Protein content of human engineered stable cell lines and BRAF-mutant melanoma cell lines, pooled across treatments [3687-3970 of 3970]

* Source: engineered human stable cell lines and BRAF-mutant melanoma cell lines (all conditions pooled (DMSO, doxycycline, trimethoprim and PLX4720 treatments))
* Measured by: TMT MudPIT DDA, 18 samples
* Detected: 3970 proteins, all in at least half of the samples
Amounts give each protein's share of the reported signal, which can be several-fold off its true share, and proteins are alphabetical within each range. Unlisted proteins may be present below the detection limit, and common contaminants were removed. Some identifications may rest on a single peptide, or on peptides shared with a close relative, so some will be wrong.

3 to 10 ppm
{"gene name": "ABAT", "name": "4-aminobutyrate aminotransferase, mitochondrial"}
{"gene name": "ABCB11", "name": "Bile salt export pump"}
{"gene name": "ABCB6", "name": "ATP-binding cassette sub-family B member 6"}
{"gene name": "ABHD16A", "name": "Phosphatidylserine lipase ABHD16A"}
{"gene name": "ABLIM1", "name": "Actin-binding LIM protein 1"}
{"gene name": "ACSL4", "name": "Long-chain-fatty-acid--CoA ligase 4"}
{"gene name": "ACTMAP", "name": "Actin maturation protease"}
{"gene name": "ACTR6", "name": "Actin-related protein 6"}
{"gene name": "ACY1", "name": "Aminoacylase-1"}
{"gene name": "ADGRE5", "name": "Adhesion G protein-coupled receptor E5"}
{"gene name": "ADNP2", "name": "Activity-dependent neuroprotector homeobox protein 2"}
{"gene name": "AGAP3", "name": "Arf-GAP with GTPase, ANK repeat and PH domain-containing protein 3"}
{"gene name": "AHR", "name": "Aryl hydrocarbon receptor"}
{"gene name": "AIF1L", "name": "Allograft inflammatory factor 1-like"}
{"gene name": "ANAPC1", "name": "Anaphase-promoting complex subunit 1"}
{"gene name": "AP1AR", "name": "AP-1 complex-associated regulatory protein"}
{"gene name": "AP5Z1", "name": "AP-5 complex subunit zeta-1"}
{"gene name": "APOL2", "name": "Apolipoprotein L2"}
{"gene name": "ARHGAP18", "name": "Rho GTPase-activating protein 18"}
{"gene name": "ARID4B", "name": "AT-rich interactive domain-containing protein 4B"}
{"gene name": "ARIH2", "name": "E3 ubiquitin-protein ligase ARIH2"}
{"gene name": "ASF1A", "name": "Histone chaperone ASF1A"}
{"gene name": "ASF1B", "name": "Histone chaperone ASF1B"}
{"gene name": "ATG2B", "name": "Autophagy-related protein 2 homolog B"}
{"gene name": "AUH", "name": "Methylglutaconyl-CoA hydratase, mitochondrial"}
{"gene name": "BAK1", "name": "Bcl-2 homologous antagonist/killer"}
{"gene name": "BLOC1S1", "name": "Biogenesis of lysosome-related organelles complex 1 subunit 1"}
{"gene name": "BRAP", "name": "BRCA1-associated protein"}
{"gene name": "BRCC3", "name": "Lys-63-specific deubiquitinase BRCC36"}
{"gene name": "BROX", "name": "BRO1 domain-containing protein BROX"}
{"gene name": "BUD23", "name": "18S rRNA (guanine-N(7))-methyltransferase"}
{"gene name": "C11orf68", "name": "UPF0696 protein C11orf68"}
{"gene name": "C1orf50", "name": "Uncharacterized protein C1orf50"}
{"gene name": "C2orf69", "name": "Mitochondrial protein C2orf69"}
{"gene name": "CA13", "name": "Carbonic anhydrase 13"}
{"gene name": "CASP8", "name": "Caspase-8"}
{"gene name": "CAVIN1", "name": "Caveolae-associated protein 1"}
{"gene name": "CCDC138", "name": "Coiled-coil domain-containing protein 138"}
{"gene name": "CCDC91", "name": "Coiled-coil domain-containing protein 91"}
{"gene name": "CCNB2", "name": "G2/mitotic-specific cyclin-B2"}
{"gene name": "CDCA2", "name": "Cell division cycle-associated protein 2"}
{"gene name": "CDKN2C", "name": "Cyclin-dependent kinase 4 inhibitor C"}
{"gene name": "CEP85", "name": "Centrosomal protein of 85 kDa"}
{"gene name": "CISD1", "name": "CDGSH iron-sulfur domain-containing protein 1"}
{"gene name": "COA4", "name": "Cytochrome c oxidase assembly factor 4 homolog, mitochondrial"}
{"gene name": "COBLL1", "name": "Cordon-bleu protein-like 1"}
{"gene name": "COG4", "name": "Conserved oligomeric Golgi complex subunit 4"}
{"gene name": "COMMD1", "name": "COMM domain-containing protein 1"}
{"gene name": "COMMD8", "name": "COMM domain-containing protein 8"}
{"gene name": "CRNKL1", "name": "Crooked neck-like protein 1"}
{"gene name": "CYP20A1", "name": "Cytochrome P450 20A1"}
{"gene name": "DCAF5", "name": "DDB1- and CUL4-associated factor 5"}
{"gene name": "DCPS", "name": "m7GpppX diphosphatase"}
{"gene name": "DDX10", "name": "Probable ATP-dependent RNA helicase DDX10"}
{"gene name": "DDX41", "name": "Probable ATP-dependent RNA helicase DDX41"}
{"gene name": "DDX55", "name": "ATP-dependent RNA helicase DDX55"}
{"gene name": "DENND4C", "name": "DENN domain-containing protein 4C"}
{"gene name": "DERA", "name": "Deoxyribose-phosphate aldolase"}
{"gene name": "DHRS7B", "name": "Dehydrogenase/reductase SDR family member 7B"}
{"gene name": "DIAPH2", "name": "Protein diaphanous homolog 2"}
{"gene name": "DNAAF10", "name": "Dynein axonemal assembly factor 10"}
{"gene name": "DNAJB4", "name": "DnaJ homolog subfamily B member 4"}
{"gene name": "DPM1", "name": "Dolichol-phosphate mannosyltransferase subunit 1"}
{"gene name": "EIF2AK2", "name": "Interferon-induced, double-stranded RNA-activated protein kinase"}
{"gene name": "ENOPH1", "name": "Enolase-phosphatase E1"}
{"gene name": "ENTR1", "name": "Endosome-associated-trafficking regulator 1"}
{"gene name": "EPCAM", "name": "Epithelial cell adhesion molecule"}
{"gene name": "EPHA8", "name": "Ephrin type-A receptor 8"}
{"gene name": "ETFDH", "name": "Electron transfer flavoprotein-ubiquinone oxidoreductase, mitochondrial"}
{"gene name": "EXOC6B", "name": "Exocyst complex component 6B"}
{"gene name": "EXOSC4", "name": "Exosome complex component RRP41"}
{"gene name": "EXOSC5", "name": "Exosome complex component RRP46"}
{"gene name": "FADD", "name": "FAS-associated death domain protein"}
{"gene name": "FAM221A", "name": "Protein FAM221A"}
{"gene name": "FDX2", "name": "Ferredoxin-2, mitochondrial"}
{"gene name": "FHL3", "name": "Four and a half LIM domains protein 3"}
{"gene name": "FIRRM", "name": "FIGNL1-interacting regulator of recombination and mitosis"}
{"gene name": "FTH1", "name": "Ferritin heavy chain"}
{"gene name": "FUCA2", "name": "Plasma alpha-L-fucosidase"}
{"gene name": "GDA", "name": "Guanine deaminase"}
{"gene name": "GGA3", "name": "ADP-ribosylation factor-binding protein GGA3"}
{"gene name": "GLE1", "name": "mRNA export factor GLE1"}
{"gene name": "GLIPR2", "name": "Golgi-associated plant pathogenesis-related protein 1"}
{"gene name": "GLYR1", "name": "Cytokine-like nuclear factor N-PAC"}
{"gene name": "GOLGA7", "name": "Golgin subfamily A member 7"}
{"gene name": "GPN1", "name": "GPN-loop GTPase 1"}
{"gene name": "GPN3", "name": "GPN-loop GTPase 3"}
{"gene name": "GPT2", "name": "Alanine aminotransferase 2"}
{"gene name": "GPX4", "name": "Phospholipid hydroperoxide glutathione peroxidase GPX4"}
{"gene name": "GRAMD1A", "name": "Protein Aster-A"}
{"gene name": "GRID2", "name": "Glutamate receptor ionotropic, delta-2"}
{"gene name": "GTF3C2", "name": "General transcription factor 3C polypeptide 2"}
{"gene name": "GTF3C6", "name": "General transcription factor 3C polypeptide 6"}
{"gene name": "GTPBP3", "name": "5-taurinomethyluridine-[tRNA] synthase subunit GTPB3, mitochondrial"}
{"gene name": "HAUS3", "name": "HAUS augmin-like complex subunit 3"}
{"gene name": "HINT2", "name": "Adenosine 5'-monophosphoramidase HINT2"}
{"gene name": "HMGA2", "name": "High mobility group protein HMGI-C"}
{"gene name": "HMMR", "name": "Hyaluronan mediated motility receptor"}
{"gene name": "HOMER2", "name": "Homer protein homolog 2"}
{"gene name": "HPS5", "name": "BLOC-2 complex member HPS5"}
{"gene name": "HSPA12A", "name": "Heat shock 70 kDa protein 12A"}
{"gene name": "IDH2", "name": "Isocitrate dehydrogenase [NADP], mitochondrial"}
{"gene name": "IDI1", "name": "Isopentenyl-diphosphate Delta-isomerase 1"}
{"gene name": "IFT20", "name": "Intraflagellar transport protein 20 homolog"}
{"gene name": "INCENP", "name": "Inner centromere protein"}
{"gene name": "INPP5F", "name": "Phosphatidylinositide phosphatase SAC2"}
{"gene name": "ITGB7", "name": "Integrin beta-7"}
{"gene name": "ITPRID2", "name": "Protein ITPRID2"}
{"gene name": "JAM3", "name": "Junctional adhesion molecule C"}
{"gene name": "JMJD1C", "name": "Probable JmjC domain-containing histone demethylation protein 2C"}
{"gene name": "JMY", "name": "Junction-mediating and -regulatory protein"}
{"gene name": "KDM5C", "name": "Lysine-specific demethylase 5C"}
{"gene name": "KIF3A", "name": "Kinesin-like protein KIF3A"}
{"gene name": "L3MBTL2", "name": "Lethal(3)malignant brain tumor-like protein 2"}
{"gene name": "L3MBTL3", "name": "Lethal(3)malignant brain tumor-like protein 3"}
{"gene name": "LIMS1", "name": "LIM and senescent cell antigen-like-containing domain protein 1"}
{"gene name": "LRRC8A", "name": "Volume-regulated anion channel subunit LRRC8A"}
{"gene name": "MAN1A1", "name": "Mannosyl-oligosaccharide 1,2-alpha-mannosidase IA"}
{"gene name": "MAP4K5", "name": "Mitogen-activated protein kinase kinase kinase kinase 5"}
{"gene name": "MCFD2", "name": "Multiple coagulation factor deficiency protein 2"}
{"gene name": "MED16", "name": "Mediator of RNA polymerase II transcription subunit 16"}
{"gene name": "MED17", "name": "Mediator of RNA polymerase II transcription subunit 17"}
{"gene name": "MED21", "name": "Mediator of RNA polymerase II transcription subunit 21"}
{"gene name": "MED25", "name": "Mediator of RNA polymerase II transcription subunit 25"}
{"gene name": "MEMO1", "name": "Protein MEMO1"}
{"gene name": "METTL14", "name": "N(6)-adenosine-methyltransferase non-catalytic subunit METTL14"}
{"gene name": "MGAT1", "name": "Alpha-1,3-mannosyl-glycoprotein 2-beta-N-acetylglucosaminyltransferase"}
{"gene name": "MGST2", "name": "Microsomal glutathione S-transferase 2"}
{"gene name": "Mgu", "name": "Uroporphyrinogen-III synthase"}
{"gene name": "MICAL3", "name": "[F-actin]-monooxygenase MICAL3"}
{"gene name": "MND1", "name": "Meiotic nuclear division protein 1 homolog"}
{"gene name": "MPP7", "name": "MAGUK p55 subfamily member 7"}
{"gene name": "MRFAP1", "name": "MORF4 family-associated protein 1"}
{"gene name": "MRGBP", "name": "MRG/MORF4L-binding protein"}
{"gene name": "MRPL2", "name": "Large ribosomal subunit protein uL2m"}
{"gene name": "MRPL38", "name": "Large ribosomal subunit protein mL38"}
{"gene name": "MRPL48", "name": "Large ribosomal subunit protein mL48"}
{"gene name": "MRPS21", "name": "Small ribosomal subunit protein bS21m"}
{"gene name": "MRS2", "name": "Magnesium transporter MRS2 homolog, mitochondrial"}
{"gene name": "MSL1", "name": "Male-specific lethal 1 homolog"}
{"gene name": "MT-ATP8", "name": "ATP synthase F(0) complex subunit 8"}
{"gene name": "MTERF3", "name": "Transcription termination factor 3, mitochondrial"}
{"gene name": "MTMR12", "name": "Myotubularin-related protein 12"}
{"gene name": "MUL1", "name": "Mitochondrial ubiquitin ligase activator of NFKB 1"}
{"gene name": "MVK", "name": "Mevalonate kinase"}
{"gene name": "MXRA5", "name": "Matrix-remodeling-associated protein 5"}
{"gene name": "NAA16", "name": "N-alpha-acetyltransferase 16, NatA auxiliary subunit"}
{"gene name": "NAA38", "name": "N-alpha-acetyltransferase 38, NatC auxiliary subunit"}
{"gene name": "NAA80", "name": "N-alpha-acetyltransferase 80"}
{"gene name": "NCAPH2", "name": "Condensin-2 complex subunit H2"}
{"gene name": "NCOR1", "name": "Nuclear receptor corepressor 1"}
{"gene name": "NDUFAF5", "name": "Arginine-hydroxylase NDUFAF5, mitochondrial"}
{"gene name": "NEK4", "name": "Serine/threonine-protein kinase Nek4"}
{"gene name": "NEURL4", "name": "Neuralized-like protein 4"}
{"gene name": "NOP9", "name": "Nucleolar protein 9"}
{"gene name": "NR2C2AP", "name": "Nuclear receptor 2C2-associated protein"}
{"gene name": "NRAS", "name": "GTPase NRas"}
{"gene name": "NSD2", "name": "Histone-lysine N-methyltransferase NSD2"}
{"gene name": "NSUN6", "name": "tRNA (cytosine(72)-C(5))-methyltransferase NSUN6"}
{"gene name": "NTAN1", "name": "Protein N-terminal asparagine amidohydrolase"}
{"gene name": "NUDT16L1", "name": "Tudor-interacting repair regulator protein"}
{"gene name": "OGFR", "name": "Opioid growth factor receptor"}
{"gene name": "OXSR1", "name": "Serine/threonine-protein kinase OSR1"}
{"gene name": "PAAT", "name": "ATPase PAAT"}
{"gene name": "PAXBP1", "name": "PAX3- and PAX7-binding protein 1"}
{"gene name": "PDK1", "name": "[Pyruvate dehydrogenase (acetyl-transferring)] kinase isozyme 1, mitochondrial"}
{"gene name": "PDK2", "name": "[Pyruvate dehydrogenase (acetyl-transferring)] kinase isozyme 2, mitochondrial"}
{"gene name": "PHACTR4", "name": "Phosphatase and actin regulator 4"}
{"gene name": "PI4K2A", "name": "Phosphatidylinositol 4-kinase type 2-alpha"}
{"gene name": "PIAS2", "name": "E3 SUMO-protein ligase PIAS2"}
{"gene name": "PISD", "name": "Phosphatidylserine decarboxylase proenzyme, mitochondrial"}
{"gene name": "PLEKHF2", "name": "Pleckstrin homology domain-containing family F member 2"}
{"gene name": "PMM1", "name": "Phosphomannomutase 1"}
{"gene name": "POGLUT2", "name": "Protein O-glucosyltransferase 2"}
{"gene name": "POLA2", "name": "DNA polymerase alpha subunit B"}
{"gene name": "POLR2F", "name": "DNA-directed RNA polymerases I, II, and III subunit RPABC2"}
{"gene name": "POLR2M", "name": "DNA-directed RNA polymerase II subunit GRINL1A, isoforms 4/5"}
{"gene name": "POLR3C", "name": "DNA-directed RNA polymerase III subunit RPC3"}
{"gene name": "POLR3E", "name": "DNA-directed RNA polymerase III subunit RPC5"}
{"gene name": "PRKAB1", "name": "5'-AMP-activated protein kinase subunit beta-1"}
{"gene name": "PRKRA", "name": "Interferon-inducible double-stranded RNA-dependent protein kinase activator A"}
{"gene name": "PRKY", "name": "Putative serine/threonine-protein kinase PRKY"}
{"gene name": "PRXL2A", "name": "Peroxiredoxin-like 2A"}
{"gene name": "PTEN", "name": "Phosphatidylinositol 3,4,5-trisphosphate 3-phosphatase and dual-specificity protein phosphatase PTEN"}
{"gene name": "PTPN13", "name": "Tyrosine-protein phosphatase non-receptor type 13"}
{"gene name": "PUM3", "name": "Pumilio homolog 3"}
{"gene name": "PUS7L", "name": "Pseudouridylate synthase PUS7L"}
{"gene name": "PYCR3", "name": "Pyrroline-5-carboxylate reductase 3"}
{"gene name": "QNG1", "name": "Queuosine 5'-phosphate N-glycosylase/hydrolase"}
{"gene name": "QSER1", "name": "Glutamine and serine-rich protein 1"}
{"gene name": "QTRT1", "name": "Queuine tRNA-ribosyltransferase catalytic subunit 1"}
{"gene name": "RAB11FIP2", "name": "Rab11 family-interacting protein 2"}
{"gene name": "RAB23", "name": "Ras-related protein Rab-23"}
{"gene name": "RAB31", "name": "Ras-related protein Rab-31"}
{"gene name": "RAB8B", "name": "Ras-related protein Rab-8B"}
{"gene name": "RABGGTA", "name": "Geranylgeranyl transferase type-2 subunit alpha"}
{"gene name": "RAI1", "name": "Retinoic acid-induced protein 1"}
{"gene name": "RBM5", "name": "RNA-binding protein 5"}
{"gene name": "RHOB", "name": "Rho-related GTP-binding protein RhoB"}
{"gene name": "RIOX2", "name": "Ribosomal oxygenase 2"}
{"gene name": "RMND5A", "name": "E3 ubiquitin-protein transferase RMND5A"}
{"gene name": "RNF167", "name": "E3 ubiquitin-protein ligase RNF167"}
{"gene name": "RNF169", "name": "E3 ubiquitin-protein ligase RNF169"}
{"gene name": "RRAS2", "name": "Ras-related protein R-Ras2"}
{"gene name": "RRP8", "name": "Ribosomal RNA-processing protein 8"}
{"gene name": "RRS1", "name": "Ribosome biogenesis regulatory protein homolog"}
{"gene name": "RTKN", "name": "Rhotekin"}
{"gene name": "SAMD4B", "name": "Protein Smaug homolog 2"}
{"gene name": "SAP30", "name": "Histone deacetylase complex subunit SAP30"}
{"gene name": "SBNO1", "name": "Protein strawberry notch homolog 1"}
{"gene name": "SDF2", "name": "Stromal cell-derived factor 2"}
{"gene name": "SDF2L1", "name": "Stromal cell-derived factor 2-like protein 1"}
{"gene name": "SDSL", "name": "Serine dehydratase-like"}
{"gene name": "SECISBP2L", "name": "Selenocysteine insertion sequence-binding protein 2-like"}
{"gene name": "SENP1", "name": "Sentrin-specific protease 1"}
{"gene name": "SHKBP1", "name": "SH3KBP1-binding protein 1"}
{"gene name": "SIX2", "name": "Homeobox protein SIX2"}
{"gene name": "SLC12A7", "name": "Solute carrier family 12 member 7"}
{"gene name": "SLC25A10", "name": "Mitochondrial dicarboxylate carrier"}
{"gene name": "SLC35F2", "name": "Solute carrier family 35 member F2"}
{"gene name": "SLC4A2", "name": "Anion exchange protein 2"}
{"gene name": "SLU7", "name": "Pre-mRNA-splicing factor SLU7"}
{"gene name": "SMAD2", "name": "Mothers against decapentaplegic homolog 2"}
{"gene name": "SMARCAD1", "name": "SWI/SNF-related matrix-associated actin-dependent regulator of chromatin subfamily A containing DEAD/H box 1"}
{"gene name": "SNRPE", "name": "Small nuclear ribonucleoprotein E"}
{"gene name": "SNX17", "name": "Sorting nexin-17"}
{"gene name": "SORBS1", "name": "Sorbin and SH3 domain-containing protein 1"}
{"gene name": "STAMBP", "name": "STAM-binding protein"}
{"gene name": "SVBP", "name": "Small vasohibin-binding protein"}
{"gene name": "TAF4", "name": "Transcription initiation factor TFIID subunit 4"}
{"gene name": "TAF9B", "name": "Transcription initiation factor TFIID subunit 9B"}
{"gene name": "TBC1D20", "name": "TBC1 domain family member 20"}
{"gene name": "TBL1XR1", "name": "F-box-like/WD repeat-containing protein TBL1XR1"}
{"gene name": "TDP1", "name": "Tyrosyl-DNA phosphodiesterase 1"}
{"gene name": "TENT4B", "name": "Terminal nucleotidyltransferase 4B"}
{"gene name": "THADA", "name": "tRNA (32-2'-O)-methyltransferase regulator THADA"}
{"gene name": "TIPIN", "name": "TIMELESS-interacting protein"}
{"gene name": "TM9SF1", "name": "Transmembrane 9 superfamily member 1"}
{"gene name": "TMEM115", "name": "Transmembrane protein 115"}
{"gene name": "TMOD1", "name": "Tropomodulin-1"}
{"gene name": "TOP2A", "name": "DNA topoisomerase 2-alpha"}
{"gene name": "TP53I3", "name": "Quinone oxidoreductase PIG3"}
{"gene name": "TRAF2", "name": "TNF receptor-associated factor 2"}
{"gene name": "TRAPPC12", "name": "Trafficking protein particle complex subunit 12"}
{"gene name": "TRAPPC2L", "name": "Trafficking protein particle complex subunit 2-like protein"}
{"gene name": "TRIM26", "name": "Tripartite motif-containing protein 26"}
{"gene name": "TRIM32", "name": "E3 ubiquitin-protein ligase TRIM32"}
{"gene name": "TRIP10", "name": "Cdc42-interacting protein 4"}
{"gene name": "TRMT6", "name": "tRNA (adenine(58)-N(1))-methyltransferase non-catalytic subunit TRM6"}
{"gene name": "TRPS1", "name": "Zinc finger transcription factor Trps1"}
{"gene name": "TSPAN31", "name": "Tetraspanin-31"}
{"gene name": "TTC13", "name": "Tetratricopeptide repeat protein 13"}
{"gene name": "TUBG1", "name": "Tubulin gamma-1 chain"}
{"gene name": "TUT4", "name": "Terminal uridylyltransferase 4"}
{"gene name": "TXNL4B", "name": "Thioredoxin-like protein 4B"}
{"gene name": "UBAC1", "name": "Ubiquitin-associated domain-containing protein 1"}
{"gene name": "UBE2A", "name": "Ubiquitin-conjugating enzyme E2 A"}
{"gene name": "UBE2L5", "name": "Ubiquitin-conjugating enzyme E2 L5"}
{"gene name": "UBIAD1", "name": "UbiA prenyltransferase domain-containing protein 1"}
{"gene name": "UBR1", "name": "E3 ubiquitin-protein ligase UBR1"}
{"gene name": "UEVLD", "name": "Ubiquitin-conjugating enzyme E2 variant 3"}
{"gene name": "UFC1", "name": "Ubiquitin-fold modifier-conjugating enzyme 1"}
{"gene name": "UQCC3", "name": "Ubiquinol-cytochrome-c reductase complex assembly factor 3"}
{"gene name": "USP1", "name": "Ubiquitin carboxyl-terminal hydrolase 1"}
{"gene name": "USP22", "name": "Ubiquitin carboxyl-terminal hydrolase 22"}
{"gene name": "USP24", "name": "Ubiquitin carboxyl-terminal hydrolase 24"}
{"gene name": "VARS2", "name": "Valine--tRNA ligase, mitochondrial"}
{"gene name": "VCPIP1", "name": "Deubiquitinating protein VCPIP1"}
{"gene name": "VPS11", "name": "Vacuolar protein sorting-associated protein 11 homolog"}
{"gene name": "VPS16", "name": "Vacuolar protein sorting-associated protein 16 homolog"}
{"gene name": "VPS37A", "name": "Vacuolar protein sorting-associated protein 37A"}
{"gene name": "VRK2", "name": "Serine/threonine-protein kinase VRK2"}
{"gene name": "VTI1A", "name": "Vesicle transport through interaction with t-SNAREs homolog 1A"}
{"gene name": "WASHC4", "name": "WASH complex subunit 4"}
{"gene name": "WRAP53", "name": "Telomerase Cajal body protein 1"}
{"gene name": "WWP1", "name": "NEDD4-like E3 ubiquitin-protein ligase WWP1"}
{"gene name": "YAP1", "name": "Transcriptional coactivator YAP1"}
{"gene name": "ZBTB10", "name": "Zinc finger and BTB domain-containing protein 10"}
{"gene name": "ZBTB8OS", "name": "Protein archease"}
{"gene name": "ZMAT2", "name": "Zinc finger matrin-type protein 2"}
{"gene name": "ZNF106", "name": "Zinc finger protein 106"}
{"gene name": "ZNF703", "name": "Zinc finger protein 703"}
{"gene name": "ZNG1B", "name": "Zinc-regulated GTPase metalloprotein activator 1B"}
{"gene name": "ZNHIT3", "name": "Zinc finger HIT domain-containing protein 3"}